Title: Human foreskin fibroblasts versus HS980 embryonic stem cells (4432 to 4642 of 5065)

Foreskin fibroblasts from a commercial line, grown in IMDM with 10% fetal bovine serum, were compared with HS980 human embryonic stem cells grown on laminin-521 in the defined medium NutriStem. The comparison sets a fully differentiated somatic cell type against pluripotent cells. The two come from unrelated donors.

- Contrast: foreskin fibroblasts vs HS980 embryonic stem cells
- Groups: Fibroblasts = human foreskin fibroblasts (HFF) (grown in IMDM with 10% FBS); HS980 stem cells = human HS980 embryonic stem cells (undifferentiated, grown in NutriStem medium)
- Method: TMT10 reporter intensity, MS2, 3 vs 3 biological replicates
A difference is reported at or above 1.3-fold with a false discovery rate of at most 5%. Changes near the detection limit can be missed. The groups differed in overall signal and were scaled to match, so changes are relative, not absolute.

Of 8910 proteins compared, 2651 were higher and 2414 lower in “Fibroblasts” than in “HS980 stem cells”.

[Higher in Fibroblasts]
TRANK1 (TPR and ankyrin repeat-containing protein 1): 1.4x, 3/3 agree; S100A3 (Protein S100-A3): 1.4x, 3/3 agree; DYNC1LI1 (Cytoplasmic dynein 1 light intermediate chain 1): 1.4x, 3/3 agree; ZFP36L1 (mRNA decay activator protein ZFP36L1): 1.4x, 3/3 agree; PRRC1 (Protein PRRC1): 1.4x, 3/3 agree; ACSF3 (Malonate--CoA ligase ACSF3, mitochondrial): 1.4x, 3/3 agree; GPAA1 (GPI-anchor transamidase component GPAA1): 1.4x, 3/3 agree; VAT1 (Synaptic vesicle membrane protein VAT-1 homolog): 1.4x, 3/3 agree; DERA (Deoxyribose-phosphate aldolase): 1.4x, 3/3 agree; DIP2B (Disco-interacting protein 2 homolog B): 1.4x, 3/3 agree; PHPT1 (14 kDa phosphohistidine phosphatase): 1.4x, 3/3 agree; ACVR1 (Activin receptor type-1): 1.4x, 3/3 agree; NCOA7 (Nuclear receptor coactivator 7): 1.4x, 3/3 agree; PIGG (GPI ethanolamine phosphate transferase 2, catalytic subunit): 1.4x, 3/3 agree; KMT2C (Histone-lysine N-methyltransferase 2C): 1.4x, 3/3 agree; CREB3L2 (Cyclic AMP-responsive element-binding protein 3-like protein 2): 1.4x, 3/3 agree; H1-0 (Histone H1.0): 1.4x, 3/3 agree; NR2C2AP (Nuclear receptor 2C2-associated protein): 1.4x, 3/3 agree; MMRN1 (Multimerin-1): 1.4x, 3/3 agree; PRR15 (Proline-rich protein 15): 1.4x, 3/3 agree; SPIN3 (Spindlin-3): 1.4x, 3/3 agree.
TXLNA (Alpha-taxilin): 1.4x, 3/3 agree; SGPP1 (Sphingosine-1-phosphate phosphatase 1): 1.4x, 3/3 agree; RAB11FIP2 (Rab11 family-interacting protein 2): 1.4x, 3/3 agree; LRRC14 (Leucine-rich repeat-containing protein 14): 1.4x, 3/3 agree; PGLS (6-phosphogluconolactonase): 1.4x, 3/3 agree; EXOC2 (Exocyst complex component 2): 1.4x, 3/3 agree; COPB1 (Coatomer subunit beta): 1.4x, 3/3 agree; LAMTOR1 (Ragulator complex protein LAMTOR1): 1.4x, 3/3 agree; SLC44A2 (Choline transporter-like protein 2): 1.4x, 3/3 agree; PARP14 (Protein mono-ADP-ribosyltransferase PARP14): 1.4x, 3/3 agree; SOD2 (Superoxide dismutase [Mn], mitochondrial): 1.4x, 3/3 agree; TDRD7 (Tudor domain-containing protein 7): 1.4x, 3/3 agree; E2F3 (Transcription factor E2F3): 1.4x, 3/3 agree; SVIL (Supervillin): 1.4x, 3/3 agree; FKBP2 (Peptidyl-prolyl cis-trans isomerase FKBP2): 1.4x, 3/3 agree; DSTN (Destrin): 1.4x, 3/3 agree; RWDD4 (RWD domain-containing protein 4): 1.4x, 3/3 agree; TRAK1 (Trafficking kinesin-binding protein 1): 1.4x, 3/3 agree; FBXW5 (F-box/WD repeat-containing protein 5): 1.4x, 3/3 agree; NT5DC3 (5'-nucleotidase domain-containing protein 3): 1.4x, 3/3 agree; ACTB (Actin, cytoplasmic 1): 1.4x, 3/3 agree.
GAPDH (Glyceraldehyde-3-phosphate dehydrogenase): 1.4x, 3/3 agree; USP13 (Ubiquitin carboxyl-terminal hydrolase 13): 1.4x, 3/3 agree; TMED9 (Transmembrane emp24 domain-containing protein 9): 1.4x, 3/3 agree; SLC20A2 (Sodium-dependent phosphate transporter 2): 1.4x, 3/3 agree; RGS19 (Regulator of G-protein signaling 19): 1.4x, 3/3 agree; RDX (Radixin): 1.4x, 3/3 agree; AMPH (Amphiphysin): 1.4x, 3/3 agree; PSMD5 (26S proteasome non-ATPase regulatory subunit 5): 1.4x, 3/3 agree; NDE1 (Nuclear distribution protein nudE homolog 1): 1.4x, 3/3 agree; USP15 (Ubiquitin carboxyl-terminal hydrolase 15): 1.4x, 3/3 agree; LCLAT1 (Lysocardiolipin acyltransferase 1): 1.4x, 3/3 agree; COX20 (Cytochrome c oxidase assembly protein COX20, mitochondrial): 1.4x, 3/3 agree; PRKAB2 (5'-AMP-activated protein kinase subunit beta-2): 1.4x, 3/3 agree; RGPD5 (RANBP2-like and GRIP domain-containing protein 5/6): 1.4x, 3/3 agree; TMEM38B (Trimeric intracellular cation channel type B): 1.4x, 3/3 agree; AGO3 (Protein argonaute-3): 1.4x, 3/3 agree; CHUK (Inhibitor of nuclear factor kappa-B kinase subunit alpha): 1.4x, 3/3 agree; MED11 (Mediator of RNA polymerase II transcription subunit 11): 1.4x, 3/3 agree; SPPL2A (Signal peptide peptidase-like 2A): 1.4x, 3/3 agree; UBQLN4 (Ubiquilin-4): 1.4x, 3/3 agree; SUPT20H (Transcription factor SPT20 homolog): 1.4x, 3/3 agree.
TANC1 (Protein TANC1): 1.4x, 3/3 agree; LAMTOR5 (Ragulator complex protein LAMTOR5): 1.4x, 3/3 agree; TPPP3 (Tubulin polymerization-promoting protein family member 3): 1.4x, 3/3 agree; KPNA1 (Importin subunit alpha-5): 1.4x, 3/3 agree; USF2 (Upstream stimulatory factor 2): 1.4x, 3/3 agree; PYCR3 (Pyrroline-5-carboxylate reductase 3): 1.4x, 3/3 agree; CMBL (Carboxymethylenebutenolidase homolog): 1.4x, 3/3 agree; NCOA4 (Nuclear receptor coactivator 4): 1.4x, 3/3 agree; ACBD5 (Acyl-CoA-binding domain-containing protein 5): 1.4x, 3/3 agree; PKD2 (Polycystin-2): 1.4x, 3/3 agree; PPP2CB (Serine/threonine-protein phosphatase 2A catalytic subunit beta isoform): 1.4x, 3/3 agree; TBC1D20 (TBC1 domain family member 20): 1.4x, 3/3 agree; NEMF (Ribosome quality control complex subunit NEMF): 1.4x, 3/3 agree; RNPEP (Aminopeptidase B): 1.4x, 3/3 agree; DDAH1 (N(G),N(G)-dimethylarginine dimethylaminohydrolase 1): 1.4x, 3/3 agree; FUT11 (GDP-fucose protein O-fucosyltransferase 4): 1.4x, 3/3 agree; APMAP (Adipocyte plasma membrane-associated protein): 1.4x, 3/3 agree; TRAF3IP1 (TRAF3-interacting protein 1): 1.4x, 3/3 agree; PITPNA (Phosphatidylinositol transfer protein alpha isoform): 1.4x, 3/3 agree; TMEM120B (Transmembrane protein 120B): 1.4x, 3/3 agree; NDUFB7 (NADH dehydrogenase [ubiquinone] 1 beta subcomplex subunit 7): 1.4x, 3/3 agree.
MMP9 (Matrix metalloproteinase-9): 1.4x, 3/3 agree; ASCC2 (Activating signal cointegrator 1 complex subunit 2): 1.4x, 3/3 agree; STX7 (Syntaxin-7): 1.4x, 3/3 agree; KXD1 (KxDL motif-containing protein 1): 1.4x, 3/3 agree; MRTFB (Myocardin-related transcription factor B): 1.4x, 3/3 agree; ATP6V1A (V-type proton ATPase catalytic subunit A): 1.4x, 3/3 agree; COG7 (Conserved oligomeric Golgi complex subunit 7): 1.4x, 3/3 agree; SACS (Sacsin): 1.4x, 3/3 agree; UFD1 (Ubiquitin recognition factor in ER-associated degradation protein 1): 1.4x, 3/3 agree; YAE1 (Protein YAE1 homolog): 1.4x, 3/3 agree; MSANTD4 (Myb/SANT-like DNA-binding domain-containing protein 4): 1.4x, 3/3 agree; HPS6 (BLOC-2 complex member HPS6): 1.4x, 3/3 agree; DNAJB11 (DnaJ homolog subfamily B member 11): 1.4x, 3/3 agree; VTI1B (Vesicle transport through interaction with t-SNAREs homolog 1B): 1.4x, 3/3 agree; LSAMP (Limbic system-associated membrane protein): 1.4x, 3/3 agree; ZNF696 (Zinc finger protein 696): 1.4x, 3/3 agree; ECI2 (Enoyl-CoA delta isomerase 2): 1.4x, 3/3 agree; KLHL36 (Kelch-like protein 36): 1.4x, 3/3 agree; LATS1 (Serine/threonine-protein kinase LATS1): 1.4x, 3/3 agree; CRTC2 (CREB-regulated transcription coactivator 2): 1.4x, 3/3 agree; CLDND1 (Claudin domain-containing protein 1): 1.4x, 3/3 agree.

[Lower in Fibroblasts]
CHCHD2/CHCHD2P9 (Coiled-coil-helix-coiled-coil-helix domain-containing protein 2): 1.3x, 3/3 agree; STRA6 (Receptor for retinol uptake STRA6): 1.3x, 3/3 agree; SRRM2 (Serine/arginine repetitive matrix protein 2): 1.3x, 3/3 agree; ACTR6 (Actin-related protein 6): 1.3x, 3/3 agree; KIFC1 (Kinesin-like protein KIFC1): 1.3x, 3/3 agree; NCAPG (Condensin complex subunit 3): 1.3x, 3/3 agree; GSTP1 (Glutathione S-transferase P): 1.3x, 3/3 agree; TRAF4 (TNF receptor-associated factor 4): 1.3x, 3/3 agree; BRWD1 (Bromodomain and WD repeat-containing protein 1): 1.3x, 3/3 agree.
SPTBN2 (Spectrin beta chain, non-erythrocytic 2): 1.3x, 3/3 agree; ZNF593 (Zinc finger protein 593): 1.3x, 3/3 agree; NHP2 (H/ACA ribonucleoprotein complex subunit 2): 1.3x, 3/3 agree; VGLL4 (Transcription cofactor vestigial-like protein 4): 1.3x, 3/3 agree; HNRNPR (Heterogeneous nuclear ribonucleoprotein R): 1.3x, 3/3 agree; EXOSC5 (Exosome complex component RRP46): 1.3x, 3/3 agree; BCOR (BCL-6 corepressor): 1.3x, 3/3 agree; SLC2A3/SLC2A14 (Solute carrier family 2, facilitated glucose transporter member 3): 1.3x, 3/3 agree; GTPBP8 (GTP-binding protein 8): 1.3x, 3/3 agree.
NOL6 (Nucleolar protein 6): 1.3x, 3/3 agree; ABCC5 (ATP-binding cassette sub-family C member 5): 1.3x, 3/3 agree; PPP2R3B (Serine/threonine-protein phosphatase 2A regulatory subunit B'' subunit beta): 1.3x, 3/3 agree; AGPS (Alkyldihydroxyacetonephosphate synthase, peroxisomal): 1.3x, 3/3 agree; NAA16 (N-alpha-acetyltransferase 16, NatA auxiliary subunit): 1.3x, 3/3 agree; ANK3 (Ankyrin-3): 1.3x, 3/3 agree; BUB3 (Mitotic checkpoint protein BUB3): 1.3x, 3/3 agree; DEPDC1B (DEP domain-containing protein 1B): 1.3x, 3/3 agree; GTF3C1 (General transcription factor 3C polypeptide 1): 1.3x, 3/3 agree.
TFDP2 (Transcription factor Dp-2): 1.3x, 3/3 agree; CRY1 (Cryptochrome-1): 1.3x, 3/3 agree; SAT2 (Thialysine N-epsilon-acetyltransferase): 1.3x, 3/3 agree; DNAJA2 (DnaJ homolog subfamily A member 2): 1.3x, 3/3 agree; SERBP1 (SERPINE1 mRNA-binding protein 1): 1.3x, 3/3 agree; EPHX2 (Bifunctional epoxide hydrolase 2): 1.3x, 3/3 agree; RECQL5 (ATP-dependent DNA helicase Q5): 1.3x, 3/3 agree; ZNF691 (Zinc finger protein 691): 1.3x, 3/3 agree; SHPRH (E3 ubiquitin-protein ligase SHPRH): 1.3x, 3/3 agree.
CHTF18 (Chromosome transmission fidelity protein 18 homolog): 1.3x, 3/3 agree; USP22 (Ubiquitin carboxyl-terminal hydrolase 22): 1.3x, 3/3 agree; NOP14 (Nucleolar protein 14): 1.3x, 3/3 agree; CCAR1 (Cell division cycle and apoptosis regulator protein 1): 1.3x, 3/3 agree; PELP1 (Proline-, glutamic acid- and leucine-rich protein 1): 1.3x, 3/3 agree; IRF6 (Interferon regulatory factor 6): 1.3x, 3/3 agree; HMGXB4 (HMG domain-containing protein 4): 1.3x, 3/3 agree; SPOP (Speckle-type POZ protein): 1.3x, 3/3 agree; JRK (Jerky protein homolog): 1.3x, 3/3 agree.
RBM7 (RNA-binding protein 7): 1.3x, 3/3 agree; GTF2F2 (General transcription factor IIF subunit 2): 1.3x, 3/3 agree; HAUS3 (HAUS augmin-like complex subunit 3): 1.3x, 3/3 agree; TUT4 (Terminal uridylyltransferase 4): 1.3x, 3/3 agree; LSM14B (Protein LSM14 homolog B): 1.3x, 3/3 agree; MARS1 (Methionine--tRNA ligase, cytoplasmic): 1.3x, 3/3 agree; ACOT8 (Acyl-coenzyme A thioesterase 8): 1.3x, 3/3 agree; CRKL (Crk-like protein): 1.3x, 3/3 agree; NAA50 (N-alpha-acetyltransferase 50): 1.3x, 3/3 agree.
FXR1 (RNA-binding protein FXR1): 1.3x, 3/3 agree; QRICH1 (Transcriptional regulator QRICH1): 1.3x, 3/3 agree; HSPA6/HSPA7 (Heat shock 70 kDa protein 6): 1.3x, 3/3 agree; CCAR2 (Cell cycle and apoptosis regulator protein 2): 1.3x, 3/3 agree; CBL (E3 ubiquitin-protein ligase CBL): 1.3x, 3/3 agree; DUS2 (tRNA-dihydrouridine(20) synthase [NAD(P)+]-like): 1.3x, 3/3 agree; PRRC2C (Protein PRRC2C): 1.3x, 3/3 agree; RPL15 (Large ribosomal subunit protein eL15): 1.3x, 3/3 agree; TRMT13 (tRNA:m(4)X modification enzyme TRM13 homolog): 1.3x, 3/3 agree.
LSM2 (U6 snRNA-associated Sm-like protein LSm2): 1.3x, 3/3 agree; PARP2 (Poly [ADP-ribose] polymerase 2): 1.3x, 3/3 agree; NCOA2 (Nuclear receptor coactivator 2): 1.3x, 3/3 agree; CRABP2 (Cellular retinoic acid-binding protein 2): 1.3x, 3/3 agree; POLR2A (DNA-directed RNA polymerase II subunit RPB1): 1.3x, 3/3 agree; SCAF8 (SR-related and CTD-associated factor 8): 1.3x, 3/3 agree; MCRS1 (Microspherule protein 1): 1.3x, 3/3 agree; TRPC4AP (Short transient receptor potential channel 4-associated protein): 1.3x, 3/3 agree; RPA2 (Replication protein A 32 kDa subunit): 1.3x, 3/3 agree.
GPR50 (Melatonin-related receptor): 1.3x, 3/3 agree; TTC17 (Tetratricopeptide repeat protein 17): 1.3x, 3/3 agree; ALDH2 (Aldehyde dehydrogenase, mitochondrial): 1.3x, 3/3 agree; SLC37A4 (Glucose-6-phosphate exchanger SLC37A4): 1.3x, 3/3 agree; RPS23 (Small ribosomal subunit protein uS12): 1.3x, 3/3 agree; ANKS1A (Ankyrin repeat and SAM domain-containing protein 1A): 1.3x, 3/3 agree; DDX51 (ATP-dependent RNA helicase DDX51): 1.3x, 3/3 agree; GLYR1 (Cytokine-like nuclear factor N-PAC): 1.3x, 3/3 agree; WDR82 (WD repeat-containing protein 82): 1.3x, 3/3 agree.
SH3PXD2B (SH3 and PX domain-containing protein 2B): 1.3x, 3/3 agree; MIOS (GATOR2 complex protein MIOS): 1.3x, 3/3 agree; TAF5 (Transcription initiation factor TFIID subunit 5): 1.3x, 3/3 agree; DNAH3 (Dynein axonemal heavy chain 3): 1.3x, 3/3 agree; C8orf33 (UPF0488 protein C8orf33): 1.3x, 3/3 agree; EFL1 (Elongation factor-like GTPase 1): 1.3x, 3/3 agree; BAP1 (Ubiquitin carboxyl-terminal hydrolase BAP1): 1.3x, 3/3 agree; CARHSP1 (Calcium-regulated heat-stable protein 1): 1.3x, 3/3 agree; TRAF2 (TNF receptor-associated factor 2): 1.3x, 3/3 agree.
DDX27 (Probable ATP-dependent RNA helicase DDX27): 1.3x, 3/3 agree; MIS12 (Protein MIS12 homolog): 1.3x, 3/3 agree; ZNF618 (Zinc finger protein 618): 1.3x, 3/3 agree; RPL24 (Large ribosomal subunit protein eL24): 1.3x, 3/3 agree; ADSS2 (Adenylosuccinate synthetase isozyme 2): 1.3x, 3/3 agree; NUP42 (Nucleoporin NUP42): 1.3x, 3/3 agree; DNAJC8 (DnaJ homolog subfamily C member 8): 1.3x, 3/3 agree; HSPA8 (Heat shock cognate 71 kDa protein): 1.3x, 3/3 agree; TTC4 (Tetratricopeptide repeat protein 4): 1.3x, 3/3 agree.
SEC23B (Protein transport protein Sec23B): 1.3x, 3/3 agree; ALDH18A1 (Delta-1-pyrroline-5-carboxylate synthase): 1.3x, 3/3 agree; USP19 (Ubiquitin carboxyl-terminal hydrolase): 1.3x, 3/3 agree; TRMT112 (Multifunctional methyltransferase subunit TRM112-like protein): 1.3x, 3/3 agree; FBXL3 (F-box/LRR-repeat protein 3): 1.3x, 3/3 agree; RGPD3 (RanBP2-like and GRIP domain-containing protein 3): 1.3x, 3/3 agree; SETX (Probable helicase senataxin): 1.3x, 3/3 agree.